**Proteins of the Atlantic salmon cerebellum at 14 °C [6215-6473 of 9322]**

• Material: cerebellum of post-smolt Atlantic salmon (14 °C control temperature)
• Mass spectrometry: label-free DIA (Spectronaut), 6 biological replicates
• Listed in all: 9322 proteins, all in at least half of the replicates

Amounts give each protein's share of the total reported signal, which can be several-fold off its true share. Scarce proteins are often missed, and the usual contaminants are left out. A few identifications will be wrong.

| symbol | name | share (ppm) | found in |
| --- | --- | --- | --- |
| mef2d | Myocyte-specific enhancer factor 2D isoform X1 | 9.7 | 6/6 |
| smpd2 | sphingomyelin phosphodiesterase | 9.7 | 6/6 |
| gskip | GSK3-beta interaction protein | 9.7 | 6/6 |
| LOC106570681 | Gamma-aminobutyric acid type B receptor subunit 1-like | 9.7 | 6/6 |
| arhgap5 | Rho GTPase-activating protein 5 | 9.7 | 6/6 |
| LOC106583335 | Inositol polyphosphate 1-phosphatase-like | 9.7 | 6/6 |
| LOC106608684 | Transcription factor p65 homolog | 9.7 | 6/6 |
| lmo7 | LIM domain only protein 7 isoform X1 | 9.7 | 6/6 |
| NDK7 | Nucleoside diphosphate kinase 7 | 9.7 | 6/6 |
| SERPH | Serpin H1 | 9.7 | 6/6 |
| scarb2 | Lysosome membrane protein 2 | 9.7 | 6/6 |
| Eap30a | Vacuolar-sorting protein SNF8 | 9.7 | 6/6 |
| LOC106599520 | Long-chain-fatty-acid--CoA ligase 3-like | 9.7 | 6/6 |
| LOC106568014 | Zinc finger protein 346-like isoform X1 | 9.7 | 6/6 |
| LOC106588434 | Protein FAM131B-like isoform X1 | 9.7 | 6/6 |
| LOC106612565 | 39S ribosomal protein L44, mitochondrial-like | 9.7 | 6/6 |
| LOC106612640 | Ribosomal protein S6 kinase | 9.7 | 6/6 |
| ppip5k2 | Inositol hexakisphosphate and diphosphoinositol-pentakisphosphate kinase | 9.7 | 6/6 |
| LOC106608355 | 28S ribosomal protein S5, mitochondrial-like | 9.7 | 6/6 |
| LOC100380703 | Protein FAM134A | 9.7 | 6/6 |
| T126A | Transmembrane protein 126A | 9.7 | 6/6 |
| LOC106581263 | A-kinase anchor protein 1, mitochondrial-like | 9.7 | 6/6 |
| ubl7 | Ubiquitin-like 7 isoform X2 | 9.7 | 6/6 |
| LOC106583342 | LETM1 domain-containing protein 1-like isoform X1 | 9.7 | 6/6 |
| LOC106566983 | mitogen-activated protein kinase | 9.7 | 6/6 |
| LOC106579455 | non-specific protein-tyrosine kinase | 9.6 | 6/6 |
| LOC106592072 | Ubiquitin carboxyl-terminal hydrolase 8-like | 9.6 | 6/6 |
| LOC106610650 | Vacuolar protein-sorting-associated protein 25 | 9.6 | 6/6 |
| LOC106564838 | Inositol polyphosphate 5-phosphatase K-like | 9.6 | 6/6 |
| LOC106611323 | Nesprin-1-like isoform X1 | 9.6 | 6/6 |
| LOC106572120 | Syntaphilin-like isoform X1 | 9.6 | 6/6 |
| LOC106578614 | DnaJ homolog subfamily B member 6-like isoform X1 | 9.6 | 6/6 |
| sh3glb1 | Endophilin-B1 | 9.6 | 6/6 |
| LOC106567139 | Ceramide-1-phosphate transfer protein-like | 9.6 | 6/6 |
| LOC106567587 | Remodeling and spacing factor 1-like isoform X1 | 9.6 | 6/6 |
| LOC106606503 | Mitochondrial import inner membrane translocase subunit tim16-like | 9.6 | 6/6 |
| LOC106568870 | 5'-3' exoribonuclease 1 | 9.6 | 6/6 |
| ralbp1 | RalA-binding protein 1 | 9.6 | 6/6 |
| serpind1 | Heparin cofactor 2 | 9.6 | 6/6 |
| smg9 | Nonsense-mediated mRNA decay factor SMG9 | 9.6 | 6/6 |
| LOC106613164 | Ephexin-1-like isoform X1 | 9.6 | 4/6 |
| LOC106607128 | Protein FAM234B-like | 9.6 | 6/6 |
| LOC106561979 | Uncharacterized protein KIAA0754 | 9.6 | 6/6 |
| LOC106603525 | Coxsackievirus and adenovirus receptor homolog | 9.6 | 4/6 |
| rab12 | Ras-related protein Rab-12 | 9.6 | 6/6 |
| LOC106586632 | Protein dopey-2-like isoform X1 | 9.6 | 6/6 |
| papolg | polynucleotide adenylyltransferase | 9.6 | 6/6 |
| LOC106575549 | Uncharacterized protein LOC106575549 isoform X1 | 9.6 | 6/6 |
| LOC106564812 | Signal-induced proliferation-associated 1-like protein 2 isoform X1 | 9.6 | 6/6 |
| LOC106578056 | Phosphorylase b kinase regulatory subunit | 9.6 | 6/6 |
| LOC106590542 | Contactin-associated protein-like 2 | 9.6 | 6/6 |
| plcg1 | 1-phosphatidylinositol 4,5-bisphosphate phosphodiesterase gamma | 9.6 | 6/6 |
| LOC106613220 | PCTP-like protein | 9.6 | 6/6 |
| LOC106600808 | Zinc finger protein 91-like isoform X1 | 9.6 | 6/6 |
| PYR5 | Uridine 5'-monophosphate synthase | 9.6 | 6/6 |
| LOC106612957 | Beta-galactosidase | 9.6 | 6/6 |
| CLUS | Clusterin | 9.6 | 6/6 |
| TCOF | Treacle protein | 9.6 | 6/6 |
| LOC106578455 | dual-specificity kinase | 9.5 | 6/6 |
| LOC106562632 | Transmembrane emp24 domain-containing protein 2-like isoform X1 | 9.5 | 6/6 |
| LOC106579786 | Endonuclease domain-containing 1 protein-like | 9.5 | 5/6 |
| LOC106593344 | Microtubule-associated tumor suppressor candidate 2-like | 9.5 | 6/6 |
| LOC106570109 | Pre-B-cell leukemia transcription factor-interacting protein 1-like isoform X1 | 9.5 | 6/6 |
| LOC106613902 | Calreticulin | 9.5 | 6/6 |
| LOC106611405 | DnaJ homolog subfamily C member 27-like | 9.5 | 6/6 |
| LOC106588461 | Microtubule-actin cross-linking factor 1-like isoform X1 | 9.5 | 6/6 |
| LOC106598877 | Kinesin-like protein KIF1A isoform X1 | 9.5 | 6/6 |
| LOC106603709 | Remodeling and spacing factor 1-like | 9.5 | 6/6 |
| FYN | Tyrosine-protein kinase | 9.5 | 6/6 |
| CHCH7 | Coiled-coil-helix-coiled-coil-helix domain-containing protein 7 | 9.5 | 6/6 |
| LOC106561774 | Disintegrin and metalloproteinase domain-containing protein 10-like | 9.5 | 6/6 |
| LOC106606767 | Uncharacterized protein LOC106606767 | 9.5 | 6/6 |
| LOC106603721 | Adapter molecule crk-like | 9.5 | 6/6 |
| LOC106583563 | Transmembrane prolyl 4-hydroxylase-like | 9.5 | 6/6 |
| LOC106584335 | GCS light chain | 9.5 | 6/6 |
| LOC106562976 | Disabled homolog 2-interacting protein-like isoform X1 | 9.5 | 6/6 |
| LOC106604751 | Sodium/hydrogen exchanger | 9.5 | 6/6 |
| LOC106574742 | Ubiquitin-protein ligase E3A | 9.5 | 6/6 |
| LOC106587979 | Zinc finger protein 319-like | 9.5 | 6/6 |
| LOC106584819 | Atlastin-2-like isoform X1 | 9.5 | 6/6 |
| LOC106578992 | procollagen-proline 4-dioxygenase | 9.5 | 6/6 |
| LOC106604691 | N-alpha-acetyltransferase 15, NatA auxiliary subunit-like isoform X1 | 9.5 | 6/6 |
| LOC106566845 | E3 ubiquitin-protein ligase TRIM33-like isoform X1 | 9.4 | 6/6 |
| LOC106566331 | Monocarboxylate transporter 1-like | 9.4 | 6/6 |
| dnm2 | Dynamin-2 | 9.4 | 6/6 |
| LOC106609143 | Ragulator complex protein LAMTOR4 | 9.4 | 6/6 |
| ARMET | ARMET | 9.4 | 6/6 |
| LOC106586497 | Myosin-9-like | 9.4 | 6/6 |
| LOC106565194 | Neuroendocrine convertase 1 | 9.4 | 6/6 |
| LOC106587517 | Pleckstrin homology domain-containing family A member 7-like | 9.4 | 6/6 |
| LOC106588347 | Protein AF1q | 9.4 | 6/6 |
| cisd2a | CDGSH iron-sulfur domain-containing protein 2A | 9.4 | 6/6 |
| LOC106594904 | Zinc fingers and homeoboxes protein 1-like | 9.4 | 6/6 |
| LOC106577482 | Protocadherin-7-like isoform X1 | 9.4 | 6/6 |
| THOC7 | THO complex subunit 7 homolog | 9.4 | 6/6 |
| LOC106576885 | Ubiquitin-like protein ATG12 | 9.4 | 6/6 |
| LOC106574216 | Lipoma-preferred partner homolog | 9.4 | 6/6 |
| mrpl19 | 39S ribosomal protein L19, mitochondrial | 9.4 | 6/6 |
| LOC100380709 | Pinin | 9.4 | 6/6 |
| LOC106569997 | Solute carrier family 2, facilitated glucose transporter member 1-like isoform X1 | 9.4 | 4/6 |
| LOC106592729 | GPI transamidase component PIG-S-like | 9.4 | 6/6 |
| sdpr | Serum deprivation-response protein | 9.4 | 5/6 |
| LOC106609605 | Exocyst complex component Sec8 | 9.4 | 6/6 |
| LOC106567878 | Misshapen-like kinase 1 isoform X1 | 9.4 | 6/6 |
| LOC106608384 | Transmembrane protein 214-like isoform X1 | 9.4 | 6/6 |
| ano10 | Anoctamin | 9.4 | 6/6 |
| LOC106579490 | Disco-interacting protein 2 homolog C-like | 9.4 | 6/6 |
| LOC100526765 | vascular cell adhesion protein 1 | 9.4 | 6/6 |
| LOC106592057 | Mitogen-activated protein kinase 1-like | 9.4 | 6/6 |
| ube4a | Ubiquitin conjugation factor E4 A | 9.4 | 6/6 |
| cq049 | Potential DNA-binding protein C17orf49 homolog isoform X1 | 9.4 | 6/6 |
| LOC106569134 | Voltage-dependent R-type calcium channel subunit alpha-1E-like isoform X1 | 9.4 | 6/6 |
| pym1b | Partner of Y14 and mago B | 9.3 | 6/6 |
| LOC106562318 | Nucleobindin-2-like isoform X1 | 9.3 | 6/6 |
| LOC106582851 | Serine/threonine-protein phosphatase 4 regulatory subunit 2-B-like isoform X1 | 9.3 | 6/6 |
| LOC106571262 | 5'-3' exoribonuclease | 9.3 | 6/6 |
| LOC106611481 | E3 ubiquitin-protein ligase TRIM9-like | 9.3 | 6/6 |
| ssl-2 | Lactose-binding lectin l-2 | 9.3 | 6/6 |
| LOC106563617 | UDP-glucose 6-dehydrogenase | 9.3 | 6/6 |
| smdt1 | Essential MCU regulator, mitochondrial | 9.3 | 4/6 |
| LOC106569671 | WD repeat-containing protein 47-like | 9.3 | 6/6 |
| LOC106609973 | Mannosyl-oligosaccharide glucosidase | 9.3 | 6/6 |
| LOC106590633 | Alpha-mannosidase | 9.3 | 6/6 |
| parp10 | Poly [ADP-ribose] polymerase | 9.3 | 6/6 |
| LOC106565753 | ADP-ribosylation factor-like protein 8B | 9.3 | 6/6 |
| LOC106570633 | F-box/LRR-repeat protein 2-like isoform X1 | 9.3 | 5/6 |
| LOC106585793 | Protein FAM172A-like | 9.3 | 6/6 |
| STAT1 | Signal transducer and activator of transcription | 9.3 | 6/6 |
| LOC106583634 | Copine-9-like isoform X1 | 9.3 | 4/6 |
| LOC106562785 | non-specific serine/threonine protein kinase | 9.3 | 6/6 |
| LOC106607814 | RalBP1-associated Eps domain-containing protein 1-like isoform X1 | 9.3 | 6/6 |
| LOC106577144 | Ankyrin-3-like isoform X1 | 9.3 | 6/6 |
| prpf3 | U4/U6 small nuclear ribonucleoprotein Prp3 | 9.3 | 6/6 |
| LOC106565902 | DNA helicase | 9.3 | 6/6 |
| LOC106604909 | glutamine--fructose-6-phosphate transaminase (isomerizing) | 9.3 | 4/6 |
| LOC106565400 | ADP-ribosylation factor GTPase-activating protein 1-like isoform X1 | 9.3 | 6/6 |
| LOC106590252 | 2,3-dehydroadipyl-CoA hydratase-like isoform X1 | 9.3 | 6/6 |
| LOC106582845 | Contactin-4-like isoform X1 | 9.3 | 3/6 |
| LOC106594280 | Solute carrier family 35 member G2-like | 9.3 | 6/6 |
| LOC106565100 | Pleckstrin homology domain-containing family A member 6-like isoform X1 | 9.3 | 6/6 |
| c8a | Complement component C8 alpha chain | 9.3 | 6/6 |
| LOC106607856 | aminoacyl-tRNA hydrolase | 9.3 | 6/6 |
| phax | Phosphorylated adapter RNA export protein | 9.3 | 6/6 |
| LOC106563488 | non-specific serine/threonine protein kinase | 9.3 | 6/6 |
| slc25a15 | Mitochondrial ornithine transporter 1 | 9.3 | 6/6 |
| LOC106564661 | Trinucleotide repeat-containing gene 6C protein-like isoform X1 | 9.3 | 5/6 |
| LOC106603103 | WD repeat-containing protein 44 | 9.3 | 6/6 |
| col12a1 | Collagen alpha-1(XII) chain isoform X1 | 9.3 | 5/6 |
| LOC106613590 | diphthine methyl ester synthase | 9.3 | 6/6 |
| LOC106603736 | Hepatocyte cell adhesion molecule-like | 9.3 | 6/6 |
| LOC106573178 | Protein arginine N-methyltransferase 8-B-like | 9.3 | 6/6 |
| LOC106604847 | Insulin-degrading enzyme-like isoform X2 | 9.3 | 6/6 |
| LOC106578422 | Catenin delta-2-like isoform X1 | 9.3 | 6/6 |
| LOC106583626 | Casein kinase II subunit alpha-like | 9.2 | 6/6 |
| actr5 | Actin-related protein 5 | 9.2 | 6/6 |
| LOC106604547 | BTB/POZ domain-containing protein KCTD8-like | 9.2 | 6/6 |
| LOC106580461 | Golgin subfamily A member 3-like isoform X1 | 9.2 | 6/6 |
| LOC106585496 | Malectin-like | 9.2 | 6/6 |
| LOC106602980 | Complement C2 | 9.2 | 6/6 |
| LOC106569887 | GTP-binding protein Rit1-like | 9.2 | 6/6 |
| LOC106563469 | FERM domain-containing protein FRMD8P1 | 9.2 | 6/6 |
| CC115 | Coiled-coil domain-containing protein 115 | 9.2 | 6/6 |
| smad5 | Mothers against decapentaplegic homolog | 9.2 | 6/6 |
| LOC106589799 | Ras-related protein Rab-23-like | 9.2 | 6/6 |
| LOC106599977 | SURP and G-patch domain-containing protein 1-like | 9.2 | 6/6 |
| GRHPR | Glyoxylate reductase/hydroxypyruvate reductase | 9.2 | 6/6 |
| LOC106568861 | 1-acyl-sn-glycerol-3-phosphate acyltransferase | 9.2 | 6/6 |
| LOC106572227 | Protein-L-isoaspartate O-methyltransferase domain-containing protein 2-like | 9.2 | 6/6 |
| LOC106601714 | Guanine nucleotide-binding protein subunit gamma | 9.2 | 6/6 |
| LOC106575044 | Nucleolar protein 58-like | 9.2 | 6/6 |
| LOC106580104 | HECT-type E3 ubiquitin transferase | 9.2 | 6/6 |
| LOC106567233 | PRA1 family protein | 9.2 | 6/6 |
| LOC106580977 | Neurobeachin-like isoform X1 | 9.2 | 6/6 |
| LOC106600633 | Ras-related protein Rab-28 isoform X2 | 9.2 | 6/6 |
| LOC106584137 | Plasminogen activator inhibitor 1 RNA-binding protein-like isoform X1 | 9.2 | 6/6 |
| LOC106565741 | D-arabinitol 2-dehydrogenase [ribulose-forming] | 9.2 | 6/6 |
| wdr81 | WD repeat-containing protein 81 | 9.2 | 6/6 |
| LOC106581278 | Serpin H1-like | 9.2 | 5/6 |
| LOC106591760 | Protrudin | 9.2 | 6/6 |
| LOC106598979 | Uncharacterized protein C19orf47 homolog isoform X1 | 9.2 | 6/6 |
| LOC106562076 | Tyrosine-protein kinase receptor | 9.2 | 6/6 |
| LOC106599033 | Serine/threonine protein phosphatase 2A regulatory subunit | 9.2 | 6/6 |
| LOC106576150 | Transcription factor SOX-5-like isoform X1 | 9.2 | 6/6 |
| LOC106585475 | Citron Rho-interacting kinase-like isoform X1 | 9.1 | 5/6 |
| LOC106567722 | Centromere/kinetochore protein zw10 homolog | 9.1 | 6/6 |
| LOC106612280 | Shootin-1 | 9.1 | 6/6 |
| LOC106578800 | Calpain-2 catalytic subunit-like | 9.1 | 4/6 |
| TGM2 | Protein-glutamine gamma-glutamyltransferase 2 | 9.1 | 6/6 |
| LOC106610811 | Histone deacetylase | 9.1 | 6/6 |
| RT18B | 28S ribosomal protein S18b, mitochondrial | 9.1 | 6/6 |
| becn1 | Beclin-1 | 9.1 | 6/6 |
| LOC106584355 | vesicle-fusing ATPase | 9.1 | 6/6 |
| LOC106566013 | diphosphoinositol-polyphosphate diphosphatase | 9.1 | 6/6 |
| bop1 | Ribosome biogenesis protein BOP1 | 9.1 | 6/6 |
| LOC106578162 | ATP-binding cassette sub-family G member 2-like | 9.1 | 6/6 |
| LOC106577504 | Cardiomyopathy-associated protein 5-like isoform X1 | 9.1 | 6/6 |
| LOC106607500 | WAS/WASL-interacting protein family member 2-like | 9.1 | 6/6 |
| LOC106568686 | Tetratricopeptide repeat protein 33-like isoform X1 | 9.1 | 6/6 |
| LOC106561669 | Vesicle transport protein GOT1B-like | 9.1 | 6/6 |
| LOC106608304 | Acetyl-coenzyme A synthetase | 9.1 | 6/6 |
| LOC106612855 | Exportin-5-like | 9.1 | 6/6 |
| PPIF | Peptidyl-prolyl cis-trans isomerase | 9.1 | 6/6 |
| LOC106613295 | Annexin | 9.1 | 6/6 |
| LOC106589414 | Inactive ubiquitin carboxyl-terminal hydrolase 54-like isoform X1 | 9.1 | 6/6 |
| LOC106573194 | Protein C12orf4 homolog | 9.1 | 6/6 |
| LOC106571964 | Charged multivesicular body protein 4c-like | 9.1 | 6/6 |
| LOC106569880 | Integrator complex subunit 3-like isoform X1 | 9.1 | 6/6 |
| LOC106564464 | histone acetyltransferase | 9.1 | 6/6 |
| LOC106592272 | Ryanodine receptor 2-like | 9.1 | 6/6 |
| pum2 | Pumilio homolog 2 isoform X1 | 9.1 | 6/6 |
| mgea5 | Protein O-GlcNAcase | 9.1 | 6/6 |
| LOC106579408 | Integrin alpha-X-like | 9.1 | 5/6 |
| MCM3 | DNA replication licensing factor MCM3 | 9.1 | 6/6 |
| LOC106611711 | Cleavage stimulation factor subunit 2-like isoform X1 | 9.1 | 6/6 |
| LOC106580802 | Cylicin-1-like isoform X1 | 9.1 | 5/6 |
| RT34 | 28S ribosomal protein S34, mitochondrial | 9.1 | 6/6 |
| LOC106605838 | Leucine-rich repeat-containing protein 73-like isoform X1 | 9.1 | 6/6 |
| LOC106600900 | Neuronal pentraxin-2-like | 9.1 | 6/6 |
| LOC106565449 | Arf-GAP with GTPase, ANK repeat and PH domain-containing protein 1-like isoform X1 | 9 | 6/6 |
| LOC106570786 | non-specific serine/threonine protein kinase | 9 | 6/6 |
| LOC106577883 | Carboxylic ester hydrolase | 9 | 6/6 |
| nars2 | asparagine--tRNA ligase | 9 | 6/6 |
| LOC106571548 | aminoacyl-tRNA hydrolase | 9 | 6/6 |
| LOC106602888 | Uncharacterized protein LOC106602888 | 9 | 6/6 |
| LOC106611156 | Protein FAM98B-like | 9 | 6/6 |
| cttnbp2 | Cortactin-binding protein 2 | 9 | 6/6 |
| LOC106601038 | C1q-related factor-like | 9 | 6/6 |
| LOC106608649 | Stabilizer of axonemal microtubules 2-like isoform X1 | 9 | 6/6 |
| LOC106563406 | Protein FAM98B-like isoform X2 | 9 | 6/6 |
| LOC106572969 | Reelin | 9 | 6/6 |
| tbc1d5 | TBC1 domain family member 5 isoform X1 | 9 | 6/6 |
| LOC106582018 | Phosphoinositide phospholipase C | 9 | 6/6 |
| LOC106607493 | Ubiquitin-conjugating enzyme E2 Z-like | 9 | 6/6 |
| LOC106563583 | MAP7 domain-containing protein 2-like isoform X1 | 9 | 6/6 |
| LOC106569556 | MAU2 chromatid cohesion factor homolog | 9 | 6/6 |
| thoc6 | THO complex subunit 6 homolog isoform X1 | 9 | 6/6 |
| LOC106571129 | Uncharacterized protein si:dkey-1h6.8 | 9 | 6/6 |
| LOC106595452 | Mitotic spindle assembly checkpoint protein MAD1-like | 9 | 6/6 |
| LOC106604502 | Protocadherin-1-like isoform X1 | 9 | 6/6 |
| trmt61b | tRNA (adenine(58)-N(1))-methyltransferase | 9 | 6/6 |
| ATG4B | Cysteine protease | 9 | 6/6 |
| LOC106563135 | Histone-lysine N-methyltransferase EHMT1-like isoform X1 | 9 | 6/6 |
| LOC106575469 | Uncharacterized protein LOC106575469 | 8.9 | 3/6 |
| PDCL3 | Phosducin-like 3-1 | 8.9 | 6/6 |
| LOC106586020 | Fas apoptotic inhibitory molecule 1-like | 8.9 | 6/6 |
| ube2r2 | Ubiquitin-conjugating enzyme E2 R2 isoform X1 | 8.9 | 6/6 |
| LOC106603301 | TBC1 domain family member 8B-like isoform X1 | 8.9 | 6/6 |
| bhmt | Betaine--homocysteine S-methyltransferase 1 | 8.9 | 5/6 |
| LOC106609740 | Neuron navigator 3-like isoform X1 | 8.9 | 6/6 |
| LOC106585699 | Alpha-1-antitrypsin-like | 8.9 | 6/6 |
| LOC106594631 | Exportin-T | 8.9 | 6/6 |
| dao | D-amino-acid oxidase isoform X1 | 8.9 | 6/6 |
| lcp1 | Plastin-2 | 8.9 | 5/6 |
| LOC106568203 | protein-serine/threonine phosphatase | 8.9 | 6/6 |
| LOC106609750 | TOM1-like protein 2 isoform X1 | 8.9 | 6/6 |
| LOC106575915 | Zinc finger CCCH domain-containing protein 13-like isoform X4 | 8.9 | 6/6 |
| LOC106581043 | Apoptosis-inducing factor 3-like isoform X1 | 8.9 | 6/6 |
| LOC106587203 | AMP deaminase | 8.9 | 4/6 |
| LOC106561915 | Katanin p80 WD40 repeat-containing subunit B1 | 8.9 | 6/6 |